# FER1 (Ferritin), Chlamydomonas reinhardtii

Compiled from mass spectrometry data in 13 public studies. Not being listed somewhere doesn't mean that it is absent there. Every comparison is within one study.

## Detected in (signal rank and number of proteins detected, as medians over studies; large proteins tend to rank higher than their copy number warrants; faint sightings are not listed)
cultured cells  no. 490 of 1900 (11 studies, middle half 300 to 670)

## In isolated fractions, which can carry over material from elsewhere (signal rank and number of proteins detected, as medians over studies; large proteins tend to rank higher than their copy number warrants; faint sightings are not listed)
cultured cells, extracellular vesicles  no. 370 of 1400 (1 study)

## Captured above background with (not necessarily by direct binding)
HA-tagged uS3 pull-down (chloramphenicol) vs wild-type untagged control pull-down, in anti-HA pull-downs from Chlamydomonas reinhardtii cells: 9.1x (n=3)